== Sytl2 Synaptotagmin-like protein 2 in Mus musculus ==

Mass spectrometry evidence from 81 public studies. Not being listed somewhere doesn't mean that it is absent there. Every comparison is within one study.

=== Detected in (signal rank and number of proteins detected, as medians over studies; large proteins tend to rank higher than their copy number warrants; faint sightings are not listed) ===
- quadriceps muscle [#80 of 3100 (1 study)]
- C2C12 cells [#1200 of 7200 (1 study)]
- podocytes [#1300 of 7400 (1 study)]
- gastric epithelial cells [#1100 of 4400 (1 study)]
- natural killer cells [#1300 of 4600 (2 studies)]
- cortical GFP-negative cells [#1400 of 4700 (1 study)]
- mast cells [#1900 of 6600 (1 study)]
- hypothalamus [#1900 of 6200 (2 studies, 820 to 3000)]
- colon epithelial cells [#2200 of 6800 (3 studies, 1800 to 2400)]
- colon epithelium (Mus musculus with Citrobacter rodentium) [#2100 of 6300 (1 study)]
- cortex [#2300 of 6700 (1 study)]
- pancreatic cancer cells [#2400 of 7100 (1 study)]
- intestinal crypts [#1900 of 4100 (1 study)]
- B16 cells [#2500 of 5600 (1 study)]
- late 1-cell embryo [#2400 of 5200 (2 studies, 2100 to 2800)]
- MII oocytes [#2400 of 5200 (2 studies, 2000 to 2900)]
- small intestine epithelium [#2400 of 4900 (1 study)]
- muscle stem cells [#2600 of 5900 (2 studies, 2000 to 3300)]
- cancer-associated fibroblasts [#2600 of 5500 (1 study)]
- late 2-cell embryo [#2600 of 5200 (2 studies, 2200 to 3100)]
- intestinal epithelial cells [#3100 of 7300 (1 study)]
- full-grown oocytes [#2500 of 4200 (1 study)]
- stomach [#3400 of 7700 (3 studies, 2900 to 5700)]
- cytotoxic T cells [#3200 of 6600 (3 studies, 2600 to 4200)]
- midbrain [#2800 of 5100 (1 study)]
- prefrontal cortex [#3200 of 6300 (2 studies, 2400 to 4000)]
- brain [#3600 of 7600 (8 studies, middle half 3000 to 4000)]
- Paneth cells (Mus musculus with Salmonella enterica) [#2800 of 4600 (1 study)]
- lung [#4100 of 9100 (3 studies, 2500 to 6700)]
- cerebral cortex [#3600 of 6800 (3 studies, 3500 to 4700)]
- lung tumor [#3300 of 5500 (1 study)]
- Paneth cells [#3100 of 4600 (1 study)]
- dorsal root ganglion [#4400 of 8800 (2 studies, 4100 to 4600)]
- CD8+ T cells [#3900 of 6700 (3 studies, 1200 to 4500)]
- thalamus [#4500 of 8800 (1 study)]
- large intestine [#4200 of 7300 (1 study)]
- hippocampus [#4400 of 7100 (4 studies, 3000 to 5300)]
- subcutaneous adipose tissue [#4900 of 8700 (1 study)]
- femur [#4200 of 6200 (1 study)]
- primary myoblasts [#4200 of 6000 (1 study)]
- striatum [#4900 of 7800 (3 studies, 3300 to 4900)]
- colon [#5500 of 9400 (2 studies, 5300 to 5700)]
- visceral adipose tissue [#5400 of 8700 (1 study)]
- fibroblasts [#5200 of 7900 (1 study)]
- kidney [#7300 of 11000 (1 study)]

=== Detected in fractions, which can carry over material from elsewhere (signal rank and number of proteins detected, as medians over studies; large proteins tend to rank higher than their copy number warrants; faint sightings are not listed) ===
- striatum, synaptic membranes [#91 of 3000 (1 study)]
- prefrontal cortex, synaptic membranes [#690 of 3100 (1 study)]
- C2C12 cells, nucleus [#970 of 5800 (1 study)]
- primary hepatocytes, culture medium [#750 of 2900 (1 study)]
- C2C12 cells, cytoplasm [#1300 of 6900 (1 study)]

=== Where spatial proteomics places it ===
- mitochondrion (UniProt gives melanosome membrane and cell membrane) [liver]

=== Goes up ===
- mouse CD8 T cells activated and expanded in culture for 8 days | Dot1l knockout vs wild type | 2.6× (n=4)
- mouse CD8 T cells activated and expanded in culture for 8 days | SGC-0946 vs DMSO | 1.9× (n=4)
- EpCAM+ colonic epithelial cells sorted from distal colon of C57BL/6 mice | C. rodentium-attached vs non-attached cells, CRM12 infection at 6 dpi | 1.7× (n=3)
- mouse E14Tg2a embryonic stem cells | epiblast-like stem cells (72 h) vs 2iL ground state | quantified only in EpiLSC (n=3)
- mouse E14Tg2a embryonic stem cells | 2iL to serum/LIF for 1 day vs 2iL | quantified only in SL day 1 (n=3)
- mouse E14Tg2a embryonic stem cells | 2iL to serum/LIF for 3 days vs 2iL | quantified only in SL day 3 (n=3)
- hypothalamus of male diet-induced obese C57BL/6J mice | GLP-1RA vs vehicle | 1.8× (n=5)
- mini-gut organoids grown from mouse Lgr5+ intestinal stem cells in Matrigel | differentiated enterocyte-like state (Wnt inhibition with IWP-2) vs crypt-like state (Wnt stimulation with CHIR99021) | 3.1× (n=3)
- mini-gut organoids grown in Matrigel from mouse Lgr5+ intestinal stem cells | differentiated (Wnt inhibition, IWP-2) vs crypt-like (Wnt stimulation, CHIR99021) | 3.2× (n=3)
- kidney of male mice | ischemia-reperfusion injury vs sham, both on methionine-deprived diet | 1.6× (n=3)
- cultured primary mouse mast cells | IgE and IL-33 vs untreated | 3.3× (n=4)
- sciatic nerve of C57BL/6J mice | 14-week-old vs 4-week-old females | 1.5× (n=3)
- murine T cells | hypoxia vs normoxia, wild type | 2× (n=4)

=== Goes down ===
- naive CD4 T cells from mouse lymph nodes, FACS sorted and activated for 20 h on plate-bound anti-CD3 and anti-CD28 | Cmtr1 conditional knockout vs control | 1.4× (n=4)
- primary CD4+ T cells from mice transduced with an empty vector | CD3/CD28 activation for 24 h vs non-stimulated, empty vector | 3× (n=4)
- primary CD4+ T cells from mice transduced with an empty vector | CD3/CD28 activation for 48 h vs non-stimulated, empty vector | 2.3× (n=4)
- cultured primary mouse mast cells | IL-4 vs untreated | 2.9× (n=4)
- cultured primary mouse mast cells | IgE and IL-4 vs untreated | 2.5× (n=4)
- allograft tumors of mouse melanoma cells grown in C57BL/6 mice | Ndufs4 knockout vs non-targeting control | 1.5× (n=4)
- oocyte-like cells (mini-oocytes) induced in culture from mouse embryonic stem cells vs fully grown oocytes collected from ovaries of mice | 4F mini-oocytes (day 21) vs in vivo fully grown oocytes | quantified only in In vivo oocytes (n=3)
- oocyte-like cells (mini-oocytes) induced in culture from mouse embryonic stem cells vs fully grown oocytes collected from ovaries of mice | 8F mini-oocytes (day 21) vs in vivo fully grown oocytes | quantified only in In vivo oocytes (n=3)

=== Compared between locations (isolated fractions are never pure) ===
- Mus musculus T-cell blasts | TIS vs parental cell lysate | 11× higher (n=3)
- Mus musculus T-cell blasts | exosomes vs parental cell lysate | 13× higher (n=3)
- Mus musculus T-cell blasts | TIS vs parental cell lysate | 25× higher (n=3)

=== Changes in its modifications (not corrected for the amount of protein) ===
- S263 phosphorylation (Q99N50): ULK1/ULK2 double knockout mouse embryonic fibroblasts | HBSS starvation (1 h) vs fed DMEM, in ULK1-re-expressing cells | 4.1× lower (n=5)
- S535 phosphorylation (Q99N50): ULK1/ULK2 double knockout mouse embryonic fibroblasts | human ULK1 re-expression vs vector control, both starved in HBSS | 5.7× higher (n=5)